Pseudomonas aeruginosa Probable transcriptional regulator (PA1315)

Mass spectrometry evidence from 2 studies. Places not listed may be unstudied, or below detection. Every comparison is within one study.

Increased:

  Pseudomonas aeruginosa cultured in LB medium to early stationary phase | oxaborole-resistant mutant 7 vs wild type | 1.8x (n=4)
  Pseudomonas aeruginosa cultured in LB medium to early stationary phase | oxaborole-resistant mutant 11 vs wild type | 2x (n=4)

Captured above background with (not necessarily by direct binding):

  probe-labelled, biotin-enriched proteins from Pseudomonas aeruginosa PAO1 cells | heme probe IW02 vs DMSO | 2.6x (n=4)